RPL13 60S ribosomal protein L13 in Sus scrofa

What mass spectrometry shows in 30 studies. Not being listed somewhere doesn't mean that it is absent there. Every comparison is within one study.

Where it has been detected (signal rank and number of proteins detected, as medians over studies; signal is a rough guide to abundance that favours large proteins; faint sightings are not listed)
- pancreas | #150 of 6500 (2 studies, 63 to 250)
- pituitary gland | #160 of 6400 (1 study)
- pancreatic ductal organoids | #210 of 8300 (1 study)
- IPEC-J2 cells (Sus scrofa with Salmonella enterica) | #160 of 2100 (1 study)
- liver | #320 of 5600 (1 study)
- IPEC-J2 cells | #220 of 2000 (1 study)
- proximal colon | #290 of 3500 (1 study)
- cecum | #310 of 3500 (1 study)
- peripheral blood mononuclear cells | #310 of 2800 (1 study)
- distal colon | #350 of 3200 (1 study)
- left ventricle | #480 of 5000 (1 study)
- articular cartilage | #160 of 520 (1 study)
- ileum | #410 of 3300 (1 study)
- bladder urothelium | #160 of 490 (1 study)
- jejunum (Sus scrofa domesticus with Porcine epidemic diarrhea virus) | #260 of 1300 (1 study)
- stomach fundus | #360 of 2400 (1 study)
- jejunum | #320 of 1300 (1 study)
- skeletal muscle | #490 of 3000 (1 study)
- left atrium | #660 of 5200 (1 study)
- jejunum | #540 of 3500 (1 study)
- anterior pituitary cells | #780 of 6400 (1 study)
- right ventricle | #710 of 5000 (1 study)
- airway leukocytes | #490 of 2400 (1 study)
- stomach pylorus | #550 of 3000 (1 study)
- small intestine submucosa | #380 of 1300 (1 study)
- right atrium | #770 of 5200 (1 study)
- duodenum | #710 of 3500 (1 study)
- granulosa cells | #780 of 3700 (2 studies, 740 to 810)
- lung | #870 of 4200 (2 studies, 220 to 1500)
- heart | #670 of 2400 (1 study)
- lung | #820 of 2800 (2 studies, 230 to 1400)
- breast | #800 of 2200 (1 study)
- endometrium | #1300 of 5100 (1 study)
- caudate nucleus | #1400 of 5100 (1 study)
- vocal fold | #780 of 1600 (1 study)
- cerebral cortex | #1400 of 4600 (1 study)
- lung lower lobe | #1300 of 3200 (1 study)
- kidney | #1400 of 3300 (1 study)
- glomerulus | #920 of 1400 (1 study)
- artery | #1200 of 2100 (1 study)
- lung upper lobe | #1400 of 2900 (1 study)

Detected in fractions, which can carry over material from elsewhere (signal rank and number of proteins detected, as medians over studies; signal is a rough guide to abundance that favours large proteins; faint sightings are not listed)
- liver, microsomes | #86 of 1800 (1 study)
- small intestine, extracellular matrix | #100 of 700 (1 study)
- small intestine, decellularized extracellular matrix | #190 of 730 (1 study)